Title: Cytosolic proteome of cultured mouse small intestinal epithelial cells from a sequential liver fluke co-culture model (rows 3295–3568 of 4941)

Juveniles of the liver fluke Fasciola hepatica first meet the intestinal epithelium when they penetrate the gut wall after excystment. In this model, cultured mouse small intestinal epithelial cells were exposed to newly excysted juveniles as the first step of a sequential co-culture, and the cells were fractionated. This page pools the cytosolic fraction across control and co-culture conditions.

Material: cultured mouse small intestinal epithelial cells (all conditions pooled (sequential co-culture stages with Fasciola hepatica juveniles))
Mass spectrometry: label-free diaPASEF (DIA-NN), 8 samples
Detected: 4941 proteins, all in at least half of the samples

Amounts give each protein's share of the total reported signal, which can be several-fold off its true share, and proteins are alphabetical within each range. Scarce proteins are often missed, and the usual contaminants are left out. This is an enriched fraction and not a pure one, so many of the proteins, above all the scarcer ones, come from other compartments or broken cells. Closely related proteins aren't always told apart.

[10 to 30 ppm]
2410002F23Rik (RIKEN cDNA 2410002F23 gene); Aaas (Aladin): known location: nucleus and nuclear pore complex; Abcc1 (Multidrug resistance-associated protein 1): known location: cell membrane and basolateral cell membrane; Abhd14b (Putative protein-lysine deacylase ABHD14B): known location: cytoplasm and nucleus; Abitram (Protein Abitram): known location: nucleus and cell projection; Acaa1b/Acaa1a (3-ketoacyl-CoA thiolase B, peroxisomal): known location: peroxisome; Acad10 (Acyl-CoA dehydrogenase family member 10); Acox1 (Peroxisomal acyl-coenzyme A oxidase 1): known location: peroxisome; Adnp (Activity-dependent neuroprotector homeobox protein): known location: nucleus and chromosome; Adpgk (ADP-dependent glucokinase): known location: secreted; Agk (Acylglycerol kinase, mitochondrial): known location: mitochondrion; Ahctf1 (Protein ELYS): known location: chromosome and centromere; Ankle2 (Ankyrin repeat and LEM domain-containing protein 2): known location: endoplasmic reticulum; Apaf1 (Apoptotic protease-activating factor 1): known location: cytoplasm; Aplp2 (Amyloid beta precursor like protein 2): known location: cell membrane and nucleus; Appl2 (DCC-interacting protein 13-beta): known location: early endosome membrane and nucleus; Aqr (RNA helicase aquarius): known location: nucleus and nucleoplasm; Arfgef2 (Brefeldin A-inhibited guanine nucleotide-exchange protein 2): known location: cytoplasm and membrane; Arhgap27 (Rho GTPase-activating protein 27): known location: cytoplasm and membrane; Arhgef18 (Rho guanine nucleotide exchange factor 18): known location: cytoplasm and cytoskeleton; Arid1a (AT-rich interactive domain-containing protein 1A): known location: nucleus; Arl6ip4 (ADP-ribosylation factor-like protein 6-interacting protein 4): known location: nucleus and nucleolus; Atg2b (Autophagy-related protein 2 homolog B): known location: preautophagosomal structure membrane and lipid droplet; Atp5if1 (ATPase inhibitor, mitochondrial): known location: mitochondrion; Atp6ap1 (V-type proton ATPase subunit S1): known location: endoplasmic reticulum and cytoplasmic vesicle; Atp6ap2 (Renin receptor): known location: endoplasmic reticulum and lysosome; Atp6v0a1 (V-type proton ATPase 116 kDa subunit a 1): known location: cytoplasmic vesicle and clathrin-coated vesicle membrane; Atrnl1 (Attractin-like protein 1): known location: cell membrane; AW551984 (von Willebrand factor A domain-containing protein 5A).
Bcas2 (Pre-mRNA-splicing factor SPF27): known location: nucleus and nucleolus; Bcas3 (BCAS3 microtubule associated cell migration factor): known location: nucleus and cytoplasm; Bcl2l13 (Bcl-2-like protein 13): known location: mitochondrion; Bgn (Biglycan): known location: secreted and extracellular space; Bloc1s1 (Biogenesis of lysosome-related organelles complex 1 subunit 1): known location: mitochondrion and cytoplasm; Bloc1s4 (Biogenesis of lysosome-related organelles complex 1 subunit 4): known location: cytoplasm; Bnip2 (BCL2/adenovirus E1B 19 kDa protein-interacting protein 2): known location: cytoplasm and perinuclear region; Bsdc1 (BSD domain-containing protein 1); Casp6 (Caspase-6): known location: cytoplasm and nucleus; Ccn1 (CCN family member 1): known location: secreted; Cdc123 (Translation initiation factor eIF2 assembly protein): known location: cytoplasm; Cdc27 (Cell division cycle protein 27 homolog): known location: nucleus and cytoplasm; Ces2c (Acylcarnitine hydrolase): known location: microsome and endoplasmic reticulum; Chlsn (Cholesin): known location: secreted; Chmp1b2 (Charged multivesicular body protein 1B2): known location: cytoplasm and cytosol; Chmp7 (Charged multivesicular body protein 7): known location: cytoplasm and nucleus; Ciao2a (Cytosolic iron-sulfur assembly component 2A): known location: cytoplasm; Ciapin1 (Anamorsin): known location: cytoplasm and nucleus; Clpb (Mitochondrial disaggregase): known location: mitochondrion; Cnrip1 (CB1 cannabinoid receptor-interacting protein 1); Cox15 (Heme A synthase COX15): known location: mitochondrion; Cox7a2 (Cytochrome c oxidase subunit 7A2, mitochondrial): known location: mitochondrion; Creld1 (Protein disulfide isomerase Creld1): known location: membrane; Cstf3 (Cleavage stimulation factor subunit 3): known location: nucleus; Cyth4 (Cytohesin-4): known location: cell membrane; Dap3 (Small ribosomal subunit protein mS29): known location: mitochondrion; Dars2 (Aspartate--tRNA ligase, mitochondrial): known location: mitochondrion; Dbt (Lipoamide acyltransferase component of branched-chain alpha-keto acid dehydrogenase complex, mitochondrial): known location: mitochondrion; Dcp1a (mRNA-decapping enzyme 1A): known location: cytoplasm and p-body.
Ddx50 (ATP-dependent RNA helicase DDX50): known location: nucleus and nucleolus; Ddx56 (Probable ATP-dependent RNA helicase DDX56): known location: nucleus and nucleolus; Dennd3 (DENN domain-containing protein 3): known location: cytoplasm; Dhx16 (Pre-mRNA-splicing factor ATP-dependent RNA helicase DHX16); Dhx37 (DEAH (Asp-Glu-Ala-His) box polypeptide 37); Dlgap5 (Disks large-associated protein 5): known location: nucleus and cytoplasm; Dnajc13 (DnaJ heat shock protein family (Hsp40) member C13); Ecd (Protein ecdysoneless homolog): known location: cytoplasm and nucleus; Edem3 (ER degradation-enhancing alpha-mannosidase-like protein 3): known location: endoplasmic reticulum; Efr3a (Protein EFR3 homolog A): known location: cell membrane and cytoplasm; Ehmt2 (Histone-lysine N-methyltransferase EHMT2): known location: nucleus and chromosome; Eif1/Eif1b (Eukaryotic translation initiation factor 1): known location: cytoplasm; Elp4 (Elongator complex protein 4): known location: cytoplasm and nucleus; Emc2 (ER membrane protein complex subunit 2): known location: endoplasmic reticulum; Emc3 (ER membrane protein complex subunit 3): known location: endoplasmic reticulum; Endod1 (Endonuclease domain-containing 1 protein): known location: secreted; Ep300/Crebbp (Histone acetyltransferase p300): known location: cytoplasm and nucleus; Erbin (Erbin): known location: cell junction and hemidesmosome; Etfdh (Electron transfer flavoprotein-ubiquinone oxidoreductase, mitochondrial): known location: mitochondrion; Exoc6b (Exocyst complex component 6B); Exosc4 (Exosome complex component RRP41): known location: cytoplasm and nucleus; Farp1 (FERM, ARHGEF and pleckstrin domain-containing protein 1): known location: cell membrane and synapse; Fcsk (L-fucose kinase); Filip1l (Filamin A-interacting protein 1-like): known location: cytoplasm and membrane; Flt4 (Vascular endothelial growth factor receptor 3): known location: cell membrane and cytoplasm; Fn3krp (Ketosamine-3-kinase); Gatd1 (Glutamine amidotransferase-like class 1 domain-containing protein 1): known location: secreted and early endosome; Gcc2 (GRIP and coiled-coil domain-containing protein 2): known location: cytoplasm and Golgi; Gemin2 (Gem-associated protein 2): known location: nucleus and gem.
Gfm2 (Ribosome-releasing factor 2, mitochondrial): known location: mitochondrion; Gfod2 (Glucose-fructose oxidoreductase domain-containing protein 2): known location: secreted and extracellular space; Ggct (Gamma-glutamylcyclotransferase); Glrx (Glutaredoxin-1): known location: cytoplasm; Glyr1 (Cytokine-like nuclear factor N-PAC): known location: nucleus and chromosome; Gng5 (Guanine nucleotide-binding protein G(I)/G(S)/G(O) subunit gamma-5): known location: cell membrane; Golga2 (Golgin subfamily A member 2): known location: Golgi and endoplasmic reticulum; Gpalpp1 (GPALPP motifs-containing protein 1); Gpx7 (Glutathione peroxidase 7): known location: secreted; Gramd4 (GRAM domain-containing protein 4): known location: mitochondrion and endoplasmic reticulum; Hectd3 (E3 ubiquitin-protein ligase HECTD3): known location: cytoplasm and perinuclear region; Helz2 (3'-5' exoribonuclease HELZ2): known location: cytoplasm; Hibch (3-hydroxyisobutyryl-CoA hydrolase, mitochondrial): known location: mitochondrion; Hmgn5 (High mobility group nucleosome-binding domain-containing protein 5): known location: nucleus; Hoxd8 (Homeobox protein Hox-D8): known location: nucleus; Ifi211/Ifi204 (Interferon-activable protein 211): known location: nucleus; Ift27 (Intraflagellar transport protein 27 homolog): known location: cell projection and cilium; Imp4 (U3 small nucleolar ribonucleoprotein protein IMP4): known location: nucleus and nucleolus; Ints7 (Integrator complex subunit 7): known location: nucleus and chromosome; Itga2 (Integrin alpha-2): known location: membrane; Itm2b (Integral membrane protein 2B): known location: Golgi and cell membrane; Itpr3 (Inositol 1,4,5-trisphosphate-gated calcium channel ITPR3): known location: endoplasmic reticulum and cytoplasmic vesicle; Kdsr (3-ketodihydrosphingosine reductase): known location: endoplasmic reticulum; Kif11 (Kinesin-like protein KIF11): known location: cytoplasm and cytoskeleton; Klhl9 (Kelch-like protein 9); Las1l (Ribosomal biogenesis protein LAS1L): known location: nucleus and nucleolus; Leo1 (RNA polymerase-associated protein LEO1): known location: nucleus; Letm1 (Mitochondrial proton/calcium exchanger protein): known location: mitochondrion; Lig3 (DNA ligase 3): known location: nucleus.
Lrrc41 (Leucine-rich repeat-containing protein 41); Lrrc57 (Leucine-rich repeat-containing protein 57): known location: membrane; Magi1 (Membrane-associated guanylate kinase, WW and PDZ domain-containing protein 1): known location: cytoplasm and cell membrane; Map2k4 (Dual specificity mitogen-activated protein kinase kinase 4): known location: cytoplasm and nucleus; Mapk8 (Mitogen-activated protein kinase 8): known location: cytoplasm and nucleus; Mavs (Mitochondrial antiviral-signaling protein): known location: mitochondrion and peroxisome; Med17 (Mediator of RNA polymerase II transcription subunit 17): known location: nucleus; Med18 (Mediator of RNA polymerase II transcription subunit 18): known location: nucleus; Med20 (Mediator of RNA polymerase II transcription subunit 20): known location: nucleus; Med30 (Mediator of RNA polymerase II transcription subunit 30): known location: nucleus; Mettl9 (Protein-L-histidine N-pros-methyltransferase): known location: endoplasmic reticulum and mitochondrion; Mgst2 (Microsomal glutathione S-transferase 2): known location: endoplasmic reticulum and microsome membrane; Mical1 ([F-actin]-monooxygenase MICAL1): known location: cytoplasm and cytoskeleton; Mki67 (Proliferation marker protein Ki-67): known location: chromosome and nucleus; Mpdz (Multiple PDZ domain protein): known location: cell membrane and apical cell membrane; Mre11 (Double-strand break repair protein MRE11): known location: nucleus and chromosome; Mrpl15 (Large ribosomal subunit protein uL15m): known location: mitochondrion; Mrpl21 (Large ribosomal subunit protein bL21m): known location: mitochondrion; Mrpl24 (Large ribosomal subunit protein uL24m): known location: mitochondrion; Mrpl38 (Large ribosomal subunit protein mL38): known location: mitochondrion; Mrpl39 (Large ribosomal subunit protein mL39): known location: mitochondrion; Mrpl4 (Large ribosomal subunit protein uL4m): known location: mitochondrion; Mrps24 (Small ribosomal subunit protein uS3m): known location: mitochondrion; Mrps5 (Small ribosomal subunit protein uS5m): known location: mitochondrion; Mtco1 (Cytochrome c oxidase subunit 1): known location: mitochondrion; Mtm1 (Myotubularin): known location: cytoplasm and cell membrane; Mtmr3 (Phosphatidylinositol-3,5-bisphosphate 3-phosphatase MTMR3): known location: cytoplasm and cytosol; Myd88 (Myeloid differentiation primary response protein MyD88): known location: cytoplasm and nucleus; Myo6 (Unconventional myosin-VI): known location: Golgi and nucleus.
Ndufa8 (NADH dehydrogenase [ubiquinone] 1 alpha subcomplex subunit 8): known location: mitochondrion; Ndufs7 (NADH dehydrogenase [ubiquinone] iron-sulfur protein 7, mitochondrial): known location: mitochondrion; Nfib (Nuclear factor 1 B-type): known location: nucleus; Nme3 (Nucleoside diphosphate kinase 3): known location: mitochondrion and cytoplasm; Nsun5 (28S rRNA (cytosine-C(5))-methyltransferase): known location: nucleus and nucleolus; Ntan1 (Protein N-terminal asparagine amidohydrolase): known location: cytoplasm; Osbpl3 (Oxysterol-binding protein-related protein 3): known location: endoplasmic reticulum and cytoplasm; Ostc (Oligosaccharyltransferase complex subunit OSTC): known location: endoplasmic reticulum and membrane; Otud4 (OTU domain-containing protein 4): known location: cytoplasm and nucleus; Pals1 (Protein PALS1): known location: Golgi and cell membrane; Pals2 (Protein PALS2): known location: membrane; Pank3 (Pantothenate kinase 3): known location: cytoplasm; Pcdh1 (Protocadherin 1); Pdcd2l (Programmed cell death protein 2-like); Pdhx (Pyruvate dehydrogenase protein X component, mitochondrial): known location: mitochondrion; Pik3c3 (Phosphatidylinositol 3-kinase catalytic subunit type 3): known location: midbody and late endosome; Plxna2 (Plexin-A2): known location: cell membrane; Plxnd1 (Plexin-D1): known location: cell membrane and cell projection; Pold3 (DNA polymerase delta subunit 3): known location: cytoplasm and nucleus; Poldip3 (Polymerase delta-interacting protein 3): known location: nucleus and cytoplasm; Polr1e (DNA-directed RNA polymerase I subunit RPA49): known location: nucleus and nucleolus; Ppil3 (Peptidyl-prolyl cis-trans isomerase-like 3); Ppm1b (Protein phosphatase 1B): known location: cytoplasm and cytosol; Ppp1r12b (Protein phosphatase 1 regulatory subunit 12B): known location: cytoplasm and cytoskeleton; Ppwd1 (Peptidylprolyl isomerase domain and WD repeat-containing protein 1): known location: nucleus; Pqbp1 (Polyglutamine-binding protein 1): known location: nucleus and cytoplasmic granule; Prkch (Protein kinase C eta type): known location: cytoplasm; Prmt7 (Protein arginine N-methyltransferase 7): known location: cytoplasm and cytosol; Prpf38b (Pre-mRNA-splicing factor 38B): known location: nucleus.
Prpf39 (Pre-mRNA-processing factor 39): known location: nucleus; Prrc2b (Protein PRRC2B); Ptcd3 (Small ribosomal subunit protein mS39): known location: mitochondrion; Ptgr3 (Prostaglandin reductase-3): known location: peroxisome; Ptrhd1 (Putative peptidyl-tRNA hydrolase PTRHD1); Rabl3 (Rab-like protein 3); Rad21 (Double-strand-break repair protein rad21 homolog): known location: nucleus and chromosome; Rad50 (DNA repair protein RAD50): known location: nucleus and chromosome; Ralbp1 (RalA-binding protein 1): known location: cell membrane and cytoplasm; Rasa1 (Ras GTPase-activating protein 1); Rbbp6 (E3 ubiquitin-protein ligase RBBP6): known location: nucleus and nucleolus; Rbpj (Recombining binding protein suppressor of hairless): known location: nucleus and cytoplasm; Rgs12 (Regulator of G-protein signaling 12): known location: nucleus and cytoplasm; Rhot1 (Mitochondrial Rho GTPase 1): known location: mitochondrion; Rnaseh2c (Ribonuclease H2 subunit C): known location: nucleus; Rnf126 (E3 ubiquitin-protein ligase RNF126): known location: cytoplasm and nucleus; Romo1 (Reactive oxygen species modulator 1): known location: mitochondrion; Rps6kb1 (Ribosomal protein S6 kinase beta-1): known location: cytoplasm and synapse; Rufy1 (RUN and FYVE domain-containing protein 1): known location: early endosome membrane; Sacs (Sacsin): known location: cytoplasm; Safb2 (Scaffold attachment factor B2): known location: cytoplasm and nucleus; Sardh (Sarcosine dehydrogenase, mitochondrial): known location: mitochondrion; Scaf8 (SR-related and CTD-associated factor 8): known location: nucleus; Scamp3 (Secretory carrier-associated membrane protein 3): known location: membrane; Scly (Selenocysteine lyase): known location: cytoplasm and cytosol; Scyl2 (SCY1-like protein 2): known location: cytoplasmic vesicle and clathrin-coated vesicle; Sec62 (Translocation protein SEC62): known location: endoplasmic reticulum; Septin5 (Septin-5): known location: cytoplasm and cytoskeleton; Serpinb1a (Leukocyte elastase inhibitor A): known location: secreted and cytoplasm.
Sestd1 (SEC14 domain and spectrin repeat-containing protein 1); Sf3b5 (Splicing factor 3B subunit 5): known location: nucleus; Sgsh (Heparan N-sulfatase); Sh3bp4 (SH3 domain-binding protein 4): known location: membrane and clathrin-coated pit; Slain2 (SLAIN motif-containing protein 2): known location: cytoplasm and cytoskeleton; Slc12a7 (Solute carrier family 12 member 7): known location: cell membrane; Slc4a7 (Sodium bicarbonate cotransporter 3): known location: basolateral cell membrane and apical cell membrane; Slc7a5 (Large neutral amino acids transporter small subunit 1): known location: apical cell membrane and cell membrane; Slfn5 (Schlafen family member 5); Smarcc2 (SWI/SNF complex subunit SMARCC2): known location: nucleus; Snapin (SNARE-associated protein Snapin): known location: membrane and cytoplasm; Snrk (SNF-related serine/threonine-protein kinase): known location: nucleus; Snx30 (Sorting nexin-30): known location: early endosome membrane; Sptlc2 (Serine palmitoyltransferase 2): known location: endoplasmic reticulum; Stam (Signal transducing adapter molecule 1): known location: cytoplasm and early endosome membrane; Ston1 (Stonin-1): known location: cytoplasm and membrane; Synj1 (Synaptojanin-1): known location: cytoplasm and perinuclear region; Szrd1 (SUZ RNA-binding domain-containing); Tab1 (TGF-beta-activated kinase 1 and MAP3K7-binding protein 1): known location: cytoplasm and cytosol; Tbc1d10b (TBC1 domain family member 10B): known location: cytoplasm; Tbpl1 (TATA box-binding protein-like 1): known location: cytoplasm and nucleus; Tbrg4 (FAST kinase domain-containing protein 4): known location: mitochondrion; Tep1 (Telomerase protein component 1): known location: nucleus and chromosome; Thoc2 (THO complex subunit 2): known location: nucleus and cytoplasm; Thoc3 (THO complex subunit 3): known location: nucleus; Timm50 (Mitochondrial import inner membrane translocase subunit TIM50): known location: mitochondrion; Tlk2/Tlk1 (Serine/threonine-protein kinase tousled-like 2): known location: nucleus and nucleoplasm; Tmco1 (Calcium load-activated calcium channel): known location: endoplasmic reticulum and Golgi; Tmem14c (Transmembrane protein 14C): known location: mitochondrion.
Tmem263 (Transmembrane protein 263): known location: membrane; Tmx4 (Thioredoxin-related transmembrane protein 4): known location: nucleus and endoplasmic reticulum; Tns3 (Tensin-3): known location: cell junction and focal adhesion; Tomm22 (Mitochondrial import receptor subunit TOM22 homolog): known location: mitochondrion; Trappc11 (Trafficking protein particle complex subunit 11): known location: Golgi; Trim3 (Tripartite motif-containing protein 3): known location: cytoplasm and early endosome; Trim56 (E3 ubiquitin-protein ligase TRIM56): known location: cytoplasm; Trir (Telomerase RNA component interacting RNase); Trmt1l (tRNA (guanine(27)-N(2))-dimethyltransferase): known location: nucleus and nucleolus; Trp53i11 (Tumor protein p53-inducible protein 11): known location: membrane; Ttc27 (Tetratricopeptide repeat protein 27); Ttc28 (Tetratricopeptide repeat protein 28): known location: cytoplasm and cytoskeleton; Ttc7b (Tetratricopeptide repeat protein 7B): known location: cytoplasm and cytosol; Ubap1 (Ubiquitin-associated protein 1): known location: cytoplasm and cytosol; Ube2h (Ubiquitin-conjugating enzyme E2 H); Usp16 (Ubiquitin carboxyl-terminal hydrolase 16): known location: nucleus and cytoplasm; Usp34 (Ubiquitin carboxyl-terminal hydrolase 34); Usp39 (Ubiquitin carboxyl-terminal hydrolase 39): known location: nucleus; Utp4 (U3 small nucleolar RNA-associated protein 4 homolog): known location: nucleus and nucleolus; Vamp7 (Vesicle-associated membrane protein 7): known location: cytoplasmic vesicle and secretory vesicle membrane; Virma (Protein virilizer homolog): known location: nucleus and nucleoplasm; Vps11 (Vacuolar protein sorting-associated protein 11 homolog): known location: late endosome membrane and lysosome; Vps4a (Vacuolar protein sorting-associated protein 4A): known location: late endosome membrane and midbody; Vps53 (Vacuolar protein sorting-associated protein 53 homolog): known location: Golgi and endosome membrane; Vti1a (Vesicle transport through interaction with t-SNAREs homolog 1A): known location: Golgi; Vwa8 (von Willebrand factor A domain-containing protein 8): known location: mitochondrion; Wapl (Wings apart-like protein homolog): known location: nucleus and chromosome; Washc3 (WASH complex subunit 3): known location: early endosome; Wdfy1 (WD repeat and FYVE domain-containing protein 1): known location: early endosome.
Wdfy3 (WD repeat and FYVE domain-containing protein 3): known location: nucleus and cytoplasm; Wdr13 (WD repeat-containing protein 13): known location: nucleus; Wdr36 (WD repeat domain 36); Wdr55 (WD repeat-containing protein 55): known location: nucleus and nucleolus; Wdr91 (WD repeat-containing protein 91): known location: early endosome membrane and late endosome membrane; Wdtc1 (WD and tetratricopeptide repeats protein 1); Xpnpep3 (Xaa-Pro aminopeptidase 3): known location: mitochondrion and cytoplasm; Xrcc4 (DNA repair protein XRCC4): known location: nucleus and chromosome; Ythdf1 (YTH domain-containing family protein 1): known location: cytoplasm and p-body; Zc3h18 (Zinc finger CCCH domain-containing protein 18): known location: nucleus; Zc3hav1 (Zinc finger CCCH-type antiviral protein 1): known location: cytoplasm and nucleus; Zfr (Zinc finger RNA-binding protein): known location: nucleus and cytoplasm; Znf330 (Zinc finger protein 330): known location: nucleus and nucleolus.